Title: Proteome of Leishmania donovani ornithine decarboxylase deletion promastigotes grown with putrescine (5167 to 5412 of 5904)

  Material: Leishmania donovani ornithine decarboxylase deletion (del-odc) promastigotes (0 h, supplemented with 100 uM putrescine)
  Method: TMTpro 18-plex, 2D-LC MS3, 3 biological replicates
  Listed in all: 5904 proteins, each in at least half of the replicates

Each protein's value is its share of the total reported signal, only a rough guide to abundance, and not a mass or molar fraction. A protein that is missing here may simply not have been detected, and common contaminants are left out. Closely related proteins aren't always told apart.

LDBPK_343710 (Protein-serine/threonine kinase): 4.7 ppm; LDBPK_330990 (Uncharacterized protein): 4.7 ppm; LDBPK_150230 (DUF667 domain-containing protein): 4.7 ppm; LDBPK_010260 (Enkurin domain-containing protein): 4.7 ppm; LDBPK_140320 (Amino acid permease, putative): 4.7 ppm; LDBPK_301140 (IQ calmodulin-binding motif family protein): 4.7 ppm; LDBPK_351330 (Uncharacterized protein): 4.7 ppm; LDBPK_180980 (Uncharacterized protein): 4.7 ppm; LDBPK_211080 (Uncharacterized protein): 4.7 ppm; LDBPK_364650 (Asparaginase): 4.7 ppm; LDBPK_140050 (Cyclic nucleotide-binding domain-containing protein): 4.7 ppm; LDBPK_010770 (Protein kinase, putative): 4.7 ppm; LDBPK_330410 (Serine peptidase, putative): 4.7 ppm; LDBPK_081130 (RING-type domain-containing protein): 4.6 ppm; LDBPK_040740 (WASH_WAHD domain-containing protein): 4.6 ppm; LDBPK_321960 (Cation efflux protein transmembrane domain-containing protein): 4.6 ppm; LDBPK_310380 (CRAL-TRIO domain-containing protein): 4.6 ppm; LDBPK_361180 (Uncharacterized protein): 4.6 ppm; LDBPK_050110 (Uncharacterized protein): 4.6 ppm; LDBPK_180100 (Uncharacterized protein): 4.6 ppm; FEN1 (Flap endonuclease 1): 4.6 ppm; LDBPK_240170 (ATPase domain protein, putative): 4.6 ppm; LDBPK_050240 (Viscerotropic leishmaniasis antigen, putative): 4.6 ppm.
LDBPK_322220 (Uncharacterized protein): 4.6 ppm; LDBPK_020360 (Ubiquitin-conjugating enzyme e2, putative): 4.6 ppm; LDBPK_060520 (SpoU_methylase domain-containing protein): 4.6 ppm; LDBPK_261740 (Uncharacterized protein): 4.6 ppm; LDBPK_301590 (Papain-like cysteine peptidase (DUF1796)): 4.5 ppm; LDBPK_220070 (RING-type domain-containing protein): 4.5 ppm; LDBPK_140360 (CW-type domain-containing protein): 4.5 ppm; LDBPK_240330 (GPI ethanolamine phosphate transferase 3): 4.5 ppm; LDBPK_051010 (Methyltransferase-like protein): 4.5 ppm; LDBPK_251760 (Uncharacterized protein): 4.5 ppm; LDBPK_220010 (Uncharacterized protein): 4.5 ppm; LDBPK_240840 (Inositol polyphosphate phosphatase, putative): 4.5 ppm; LDBPK_130590 (Kinesin, putative): 4.5 ppm; LDBPK_260680 (DAGKc domain-containing protein): 4.5 ppm; LDBPK_060440 (Uncharacterized protein): 4.5 ppm; LDBPK_120080 (Kinetoplastid kinetochore protein 6): 4.5 ppm; LDBPK_312700 (Serine/threonine-protein phosphatase): 4.4 ppm; LDBPK_261140 (PseudoU_synth_2 domain-containing protein): 4.4 ppm; LDBPK_060660 (Protein kinase, putative): 4.4 ppm; LDBPK_281710 (Phosphonopyruvate decarboxylase-like protein): 4.4 ppm; LDBPK_321520 (Non-specific serine/threonine protein kinase): 4.4 ppm; LDBPK_050290 (ARP2/3 complex 16kDa subunit, putative): 4.4 ppm; LDBPK_220750 (EF-hand domain-containing protein): 4.4 ppm.
LDBPK_120390 (Bromo domain-containing protein): 4.4 ppm; LDBPK_160810 (Spermidine synthase): 4.4 ppm; LDBPK_170430 (Qa-SNARE protein, putative): 4.4 ppm; LDBPK_261540 (SNF2 family N-terminal domain/DEAD/DEAH box helicase/Ring finger domain/Zinc finger, C3HC4 type (RING finger)/Helicase conserved C-terminal domain containing protein, putative): 4.4 ppm; LDBPK_282880 (Cytochrome oxidase assembly protein-like protein): 4.4 ppm; LDBPK_252500 (Glutathionylspermidine synthase, putative): 4.4 ppm; LDBPK_241070 (Helicase-like protein, putative): 4.4 ppm; LDBPK_070680 (Uncharacterized protein): 4.4 ppm; LDBPK_090260 (Uncharacterized protein): 4.3 ppm; LDBPK_020560 (TPR repeat family protein): 4.3 ppm; LDBPK_360420 (Uncharacterized protein): 4.3 ppm; LDBPK_120820 (RING-type domain-containing protein): 4.3 ppm; LDBPK_320090 (Uncharacterized protein): 4.3 ppm; LDBPK_282390 (Cyclin dependent kinase-binding protein, putative): 4.3 ppm; LDBPK_080060 (Phosphoglycerate mutase protein, putative): 4.3 ppm; LDBPK_200430 (Calcineurin-like phosphoesterase domain-containing protein): 4.3 ppm; LDBPK_171250 (5'-3' exonuclease, putative): 4.3 ppm; LDBPK_220280 (Uncharacterized protein): 4.3 ppm; LDBPK_091560 (J-binding protein 1): 4.3 ppm; LDBPK_251070 (Protein kinase domain family protein): 4.3 ppm; LDBPK_331890 (Histone-lysine N-methyltransferase, H3 lysine-79 specific): 4.3 ppm; LDBPK_281600 (Qa-SNARE protein): 4.3 ppm; LDBPK_151420 (Papain-like cysteine peptidase (DUF1796), putative): 4.2 ppm.
LDBPK_211210 (SET domain-containing protein): 4.2 ppm; LDBPK_364160 (Uncharacterized protein): 4.2 ppm; LDBPK_262570 (Uncharacterized protein): 4.2 ppm; LDBPK_282800 (ADP-ribosylglycohydrolase family protein): 4.2 ppm; LDBPK_366460 (Uncharacterized protein): 4.2 ppm; LDBPK_262700 (ATP-binding cassette protein subfamily B, member 2, putative): 4.2 ppm; LDBPK_281110 (Pentacotripeptide-repeat region of PRORP domain-containing protein): 4.2 ppm; LDBPK_331700 (Uncharacterized protein): 4.2 ppm; LDBPK_361550 (Uncharacterized protein): 4.2 ppm; LDBPK_362200 (Streptococcal hemagglutinin-like protein): 4.2 ppm; LDBPK_160750 (Uncharacterized protein): 4.2 ppm; LDBPK_241880 (Short chain dehydrogenase/reductase, putative): 4.2 ppm; LDBPK_352830 (Transporter-like protein): 4.2 ppm; LDBPK_140140 (Histone acetyltransferase): 4.2 ppm; LDBPK_161360 (Uncharacterized protein): 4.2 ppm; LDBPK_130900 (Uncharacterized protein): 4.1 ppm; LDBPK_281180 (ATP-grasp domain-containing protein): 4.1 ppm; LDBPK_362160 (Alpha-1,3-mannosyltransferase, putative): 4.1 ppm; LDBPK_191160 (Uncharacterized protein): 4.1 ppm; LDBPK_040120 (Uncharacterized protein): 4.1 ppm; LDBPK_354680 (Uncharacterized protein): 4.1 ppm; LDBPK_190490 (Uncharacterized protein): 4.1 ppm; LDBPK_140900 (SNF2 family helicase-like protein, putative): 4.1 ppm.
LDBPK_330050 (Uncharacterized protein): 4.1 ppm; LDBPK_350620 (Uncharacterized protein): 4.1 ppm; LDBPK_343910 (J domain-containing protein): 4.1 ppm; LDBPK_365850 (Uncharacterized protein): 4.1 ppm; LDBPK_230570 (Ribosomal RNA methyltransferase-like protein): 4.1 ppm; LDBPK_221330 (Mitochondrial glycoprotein, putative): 4.1 ppm; LDBPK_080730 (Tuzin, putative): 4.1 ppm; LDBPK_010780 (Uncharacterized protein): 4.1 ppm; LDBPK_241830 (Uncharacterized protein): 4.1 ppm; LDBPK_230990 (SET domain-containing protein): 4.1 ppm; LDBPK_310320 (CRAL-TRIO domain-containing protein): 4.1 ppm; LDBPK_111290 (Uncharacterized protein): 4.1 ppm; LDBPK_030570 (DNA repair helicase, putative): 4.1 ppm; LDBPK_091270 (RING-type domain-containing protein): 4 ppm; LDBPK_250280 (Uncharacterized protein): 4 ppm; LDBPK_332730 (Uncharacterized protein): 4 ppm; LDBPK_270010 (Uncharacterized protein): 4 ppm; LDBPK_150100 (Uncharacterized protein): 4 ppm; LDBPK_250250 (Kinesin): 4 ppm; LDBPK_120830 (Puromycin-sensitive aminopeptidase-like protein): 4 ppm; LDBPK_341000 (Rhodanese domain-containing protein): 4 ppm; LDBPK_201160 (Protein YIF1): 4 ppm; LDBPK_283080 (Uncharacterized protein): 4 ppm.
LDBPK_280910 (Uncharacterized protein): 4 ppm; LDBPK_050440 (Hypothetical_protein_conserved): 4 ppm; LDBPK_342610 (Serine/threonine-protein phosphatase): 3.9 ppm; LDBPK_221420 (Uncharacterized protein): 3.9 ppm; LDBPK_350960 (Uncharacterized protein): 3.9 ppm; LDBPK_220770 (Protein kinase, putative): 3.9 ppm; LDBPK_070600 (Cysteine peptidase B (CPB)): 3.9 ppm; LDBPK_342460 (Phospholipid-transporting ATPase-like protein): 3.9 ppm; LDBPK_361300 (Uncharacterized protein): 3.9 ppm; LDBPK_301580 (Protein kinase, putative): 3.9 ppm; LDBPK_050710 (CYC2-like cyclin, putative): 3.9 ppm; LDBPK_321860 (Uncharacterized protein): 3.9 ppm; LDBPK_181020 (Uncharacterized protein): 3.9 ppm; LDBPK_010580 (Small nuclear ribonucleoprotein Prp3 C-terminal domain-containing protein): 3.9 ppm; LDBPK_040160 (Surface antigen-like protein): 3.9 ppm; LDBPK_331330 (Uncharacterized protein): 3.9 ppm; LDBPK_081120 (Uncharacterized protein): 3.9 ppm; LDBPK_361290 (PPM-type phosphatase domain-containing protein): 3.9 ppm; LDBPK_301280 (AAA_28 domain-containing protein): 3.8 ppm; LDBPK_260920 (Mcp5_PH domain-containing protein): 3.8 ppm; LDBPK_220050 (EF-hand domain-containing protein): 3.8 ppm; LDBPK_130040 (Uncharacterized protein): 3.8 ppm; LDBPK_354350 (SAS-6_N domain-containing protein): 3.8 ppm.
LDBPK_281950 (RanBP-type and C3HC4-type zinc finger-containing protein 1): 3.8 ppm; LDBPK_331550 (RRM domain-containing protein): 3.8 ppm; LDBPK_061260 (Uncharacterized protein): 3.8 ppm; LDBPK_366260 (L6202.3-like protein): 3.8 ppm; LDBPK_100930 (Uncharacterized protein): 3.8 ppm; LDBPK_333320 (Uncharacterized protein): 3.8 ppm; LDBPK_280270 (Uncharacterized protein): 3.8 ppm; LDBPK_020490 (Uncharacterized protein): 3.8 ppm; LDBPK_080550 (Uncharacterized protein): 3.8 ppm; LDBPK_363680 (NADH-ubiquinone oxidoreductase complex I subunit, putative): 3.8 ppm; LDBPK_050700 (Uncharacterized protein): 3.8 ppm; LDBPK_211500 (Leucine Rich repeat family protein): 3.8 ppm; LDBPK_301670 (Hsp33 family protein): 3.8 ppm; LDBPK_131560 (Uncharacterized protein): 3.8 ppm; LDBPK_271910 (Rab-GAP TBC domain-containing protein): 3.7 ppm; LDBPK_171450 (CTP_transf_like domain-containing protein): 3.7 ppm; LDBPK_060200 (PH-like domain-containing protein): 3.7 ppm; LDBPK_061270 (Uncharacterized protein): 3.7 ppm; LDBPK_367230 (Uncharacterized protein): 3.7 ppm; LDBPK_100880 (Protein kinase, putative): 3.7 ppm; LDBPK_060610 (Uncharacterized protein): 3.7 ppm; LDBPK_252070 (Protein kinase, putative): 3.7 ppm; LDBPK_281770 (Uncharacterized protein): 3.7 ppm.
LDBPK_321900 (Protein kinase, putative): 3.7 ppm; LDBPK_060970 (TLDc domain-containing protein): 3.7 ppm; LDBPK_320670 (Phosphatase, putative): 3.7 ppm; LDBPK_061280 (Cysteine dioxygenase): 3.7 ppm; LDBPK_070890 (J domain-containing protein): 3.7 ppm; LDBPK_140060 (ADP-ribosylation factor family, putative): 3.7 ppm; LDBPK_040180 (Surface antigen-like protein): 3.7 ppm; LDBPK_351630 (EF-hand domain-containing protein): 3.6 ppm; LDBPK_261210 (BRCT domain-containing protein): 3.6 ppm; LDBPK_212110 (RNA uridylyltransferase): 3.6 ppm; LDBPK_343590 (Uncharacterized protein): 3.6 ppm; LDBPK_180370 (Tubulin--tyrosine ligase-like protein 9): 3.6 ppm; LDBPK_353820 (Enriched in surface-labeled proteome protein 9): 3.6 ppm; LDBPK_201120 (MORN repeat family protein): 3.6 ppm; LDBPK_250320 (BRCT domain-containing protein): 3.6 ppm; LDBPK_301900 (Uncharacterized protein): 3.6 ppm; LDBPK_352970 (Uncharacterized protein): 3.6 ppm; LDBPK_311510 (Leucine Rich repeat family protein): 3.6 ppm; LDBPK_250870 (PH domain-containing protein): 3.6 ppm; LDBPK_341640 (Kinesin, putative): 3.6 ppm; LDBPK_322900 (Uncharacterized protein): 3.6 ppm; LDBPK_291610 (Nodulin-like family protein): 3.6 ppm; LDBPK_353140 (J domain-containing protein): 3.6 ppm.
LDBPK_362780 (Methyltransf_11 domain-containing protein): 3.6 ppm; LDBPK_252380 (Uncharacterized protein): 3.5 ppm; LDBPK_262110 (Protein kinase, putative): 3.5 ppm; LDBPK_210280 (Calmodulin-like protein): 3.5 ppm; LDBPK_230360 (Uncharacterized protein): 3.5 ppm; LDBPK_291060 (Kinesin, putative): 3.5 ppm; LDBPK_303200 (Uncharacterized protein): 3.5 ppm; LDBPK_313100 (Uncharacterized protein): 3.5 ppm; LDBPK_312170 (Uncharacterized protein): 3.5 ppm; LDBPK_081000 (Histone deacetylase, putative): 3.5 ppm; LDBPK_220870 (MFS domain-containing protein): 3.5 ppm; LDBPK_061170 (Guanine nucleotide-binding protein subunit beta-like protein): 3.4 ppm; LDBPK_282730 (Uncharacterized protein): 3.4 ppm; LDBPK_230320 (RING-type domain-containing protein): 3.4 ppm; LDBPK_352020 (EF-hand domain-containing protein): 3.4 ppm; LDBPK_050120 (Uncharacterized protein): 3.4 ppm; LDBPK_352290 (Uncharacterized protein): 3.4 ppm; LDBPK_311990 (Uncharacterized protein): 3.4 ppm; LDBPK_161090 (Stealth_CR3 domain-containing protein): 3.4 ppm; LDBPK_341910 (Protein kinase, putative): 3.4 ppm; LDBPK_303800 (Ribosomal P protein AGP2beta-1, putative): 3.4 ppm; LDBPK_302000 (Intraflagellar transport (IFT) protein, putative): 3.4 ppm; LDBPK_322090 (18S rRNA aminocarboxypropyltransferase): 3.4 ppm.
LDBPK_333200 (ABC transporter family-like protein): 3.4 ppm; LDBPK_354320 (Ubiquinone biosynthesis O-methyltransferase, mitochondrial): 3.4 ppm; LDBPK_170220 (Uncharacterized protein): 3.4 ppm; LDBPK_363720 (Squalene/phytoene synthase family protein): 3.4 ppm; LDBPK_130480 (Hypothetical_protein_conserved): 3.4 ppm; LDBPK_231810 (BRCT domain-containing protein): 3.4 ppm; LDBPK_362370 (GCP_N_terminal domain-containing protein): 3.4 ppm; LDBPK_323650 (C2HC/C3H-type domain-containing protein): 3.4 ppm; LDBPK_312610 (EGF-like domain-containing protein): 3.4 ppm; LDBPK_060780 (Haemolysin-III related family protein): 3.4 ppm; LDBPK_343570 (Uncharacterized protein): 3.4 ppm; LDBPK_131140 (TPK_B1_binding domain-containing protein): 3.4 ppm; LDBPK_332110 (Uncharacterized protein): 3.4 ppm; LDBPK_091080 (LEM3 (Ligand-effect modulator 3) family / CDC50 family protein): 3.3 ppm; LDBPK_101150 (Uncharacterized protein): 3.3 ppm; LDBPK_340830 (Serine/threonine-protein phosphatase): 3.3 ppm; LDBPK_040240 (RNA pseudouridylate synthase-like protein): 3.3 ppm; LDBPK_355050 (Uncharacterized protein): 3.3 ppm; LDBPK_041010 (Chloride channel protein, putative): 3.3 ppm; LDBPK_301620 (Actin-like protein): 3.3 ppm; LDBPK_351040 (C3H1-type domain-containing protein): 3.3 ppm; LDBPK_365200 (J domain-containing protein): 3.3 ppm; LDBPK_230750 (Uncharacterized protein): 3.3 ppm.
LDBPK_100120 (DEAD/DEAH box helicase, putative): 3.3 ppm; LDBPK_181260 (Ttaggg binding factor): 3.3 ppm; LDBPK_342890 (Mitochondrial carrier protein-like protein): 3.3 ppm; LDBPK_050670 (Uncharacterized protein): 3.3 ppm; LDBPK_200180 (Uncharacterized protein): 3.2 ppm; LDBPK_251690 (diacylglycerol O-acyltransferase): 3.2 ppm; LDBPK_030110 (Uncharacterized protein): 3.2 ppm; LDBPK_091090 (Uncharacterized protein): 3.2 ppm; LDBPK_130920 (Uncharacterized protein): 3.2 ppm; LDBPK_050870 (Uncharacterized protein): 3.2 ppm; LDBPK_280630 (Uncharacterized protein): 3.2 ppm; LDBPK_230330 (Checkpoint protein): 3.2 ppm; LDBPK_351170 (Dolichyl-diphosphooligosaccharide--protein glycotransferase): 3.2 ppm; LDBPK_323560 (Lipase_3 domain-containing protein): 3.2 ppm; LDBPK_200460 (Cell cycle checkpoint protein RAD1-like, putative): 3.2 ppm; LDBPK_301050 (Uncharacterized protein): 3.2 ppm.